Grid2 (Glutamate receptor ionotropic, delta-2), Mus musculus

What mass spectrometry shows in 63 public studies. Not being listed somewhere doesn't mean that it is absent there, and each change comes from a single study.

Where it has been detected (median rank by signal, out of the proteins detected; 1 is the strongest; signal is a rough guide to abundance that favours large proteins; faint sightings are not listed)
cerebellum  #550 of 3600 (11 studies, middle half 470 to 650)
Purkinje cells  #660 of 2600 (1 study)
brain  #1600 of 6000 (19 studies, middle half 1100 to 1900)
hypothalamus  #2100 of 6200 (2 studies, 1700 to 2400)
primary myoblasts  #1700 of 4100 (1 study)
cortical GFP-negative cells  #2300 of 4700 (1 study)
retina  #2900 of 6100 (1 study)
liver  #3800 of 8700 (2 studies, 3300 to 4300)
cerebral cortex  #3900 of 8600 (1 study)
hippocampus  #3600 of 7500 (4 studies, 1700 to 5100)
prefrontal cortex  #3800 of 6200 (3 studies, 2500 to 3900)
dorsal root ganglion  #4500 of 8800 (2 studies, 4000 to 5000)
kidney  #4700 of 9400 (2 studies, 3900 to 5500)
thalamus  #4900 of 8800 (1 study)
striatum  #4900 of 8300 (2 studies, 4400 to 5400)

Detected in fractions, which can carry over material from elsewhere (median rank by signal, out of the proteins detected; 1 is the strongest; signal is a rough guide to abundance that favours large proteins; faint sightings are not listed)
cerebellum, synaptic membranes  #220 of 3000 (1 study)
brain, membranes  #420 of 3900 (3 studies, 370 to 1000)
brain, synaptic vesicles  #540 of 3100 (1 study)
striatum, synaptic membranes  #780 of 3000 (1 study)
hippocampus, synaptosomes  #1400 of 6600 (2 studies, 860 to 1900)
cerebral cortex, synaptosomes  #1600 of 8100 (1 study)
brain and spinal cord, myelin  #1200 of 4400 (1 study)

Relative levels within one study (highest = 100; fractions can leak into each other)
brain 100, kidney 14, liver 13
cerebellum 100, cerebral cortex 7, hippocampus 6
brain 100, liver 24, kidney 19
dorsal spinal cord 100, dorsal root ganglion 58
cerebellum 100, septum 5, tectum 4, frontal cortex 3, down to olfactory bulb 2

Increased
brain of C57BL/6J mice; 4 weeks vs 1 week of age: 3.9x (n=9)
kidney of C57BL/6J mice; 4 weeks vs 1 week of age: 2.2x (n=10)
sorted male germ cells from mouse testis; zygotene vs leptotene spermatocytes: 1.6x (n=3)

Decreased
YFP-high sorted Purkinje neurons of mice; Mfn2 knockout vs control, at 8 weeks: 2.9x (n=3)

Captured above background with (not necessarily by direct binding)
cerebellum homogenates of 5-week-old mice; photosensitizer compound 2 vs control compound: 4.9x (n=3)
biotin-labeled proteins enriched from mouse cerebellum after in vivo photo-proximity labeling with GRID2 nanobody Nb381-DBF and labeling reagent 1; light irradiation (100 mA) vs no light: 10x (n=2)
biotin-labeled proteins enriched from mouse cerebellum after in vivo photo-proximity labeling with GRID2 nanobody Nb381-DBF and labeling reagent 1; light irradiation (50 mA) vs no light: 5.9x (n=2)
biotin-labeled proteins enriched from mouse cerebellum after in vivo photo-proximity labeling with GRID2 nanobody Nb381-DBF and labeling reagent 2; light irradiation (100 mA) vs no light: 40x (n=2)
biotin-labeled proteins enriched from mouse cerebellum after in vivo photo-proximity labeling with GRID2 nanobody Nb381-DBF and labeling reagent 2; light irradiation (50 mA) vs 0 mA: 24x (n=2); this study has 3 more such comparisons
streptavidin pull-downs of biotinylated proteins from mouse cortical neurons; PSD95 turboID vs cytosolic turboID: 5.3x (n=2)
streptavidin pull-downs of biotinylated proteins from mouse cortical neurons; PSD95 turboID vs no turboID: quantified only in PSD95 turboID (n=2)
biotinylated proteins captured from hippocampal CA1 pyramidal neurons of mice; PSD95 intrabody-TurboID vs control TurboID, wild-type mice, 1 month: 5.9x (n=4)
biotinylated proteins captured from hippocampal CA1 pyramidal neurons of mice; PSD95 intrabody-TurboID vs control TurboID, AppNL-G-F mice, 1 month: 4.8x (n=4)
biotinylated proteins captured from hippocampal CA1 pyramidal neurons of mice; PSD95 intrabody-TurboID vs control TurboID, wild-type mice, 6 months: 4.8x (n=4)
biotinylated proteins captured from hippocampal CA1 pyramidal neurons of mice; PSD95 intrabody-TurboID vs control TurboID, AppNL-G-F mice, 6 months: 3.9x (n=4); this study has 3 more such comparisons
streptavidin pull-downs from somatosensory cortex of Tlx3-Cre mice (layer 5 IT neurons); PSD-targeted TurboID vs cytoplasmic TurboID: 9.9x (n=3)
streptavidin pull-downs from somatosensory cortex of Sim1-Cre mice (layer 5 PT neurons); PSD-targeted TurboID vs no TurboID: quantified only in Sim1 PSD (n=2)
streptavidin pull-downs from somatosensory cortex of Sim1-Cre mice (layer 5 PT neurons); PSD-targeted TurboID vs cytoplasmic TurboID: 11x (n=3)

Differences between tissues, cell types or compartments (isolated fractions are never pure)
Mus musculus; isolated brain endothelial cells vs full brain tissue: 69x lower (n=4)
Mus musculus synaptic membranes; cerebellum vs hippocampus, males: 4.9x higher (n=4)
Mus musculus; cerebellum vs frontal cortex: 33x higher (n=8)
Mus musculus; dorsal spinal cord vs dorsal root ganglia: 1.7x higher (n=6)
Mus musculus; kidney vs brain: 7.4x lower (n=2)
Mus musculus; kidney vs brain: 5.4x lower (n=2)
Mus musculus; liver vs brain: 7.6x lower (n=2)
Mus musculus; liver vs brain: 4.1x lower (n=2)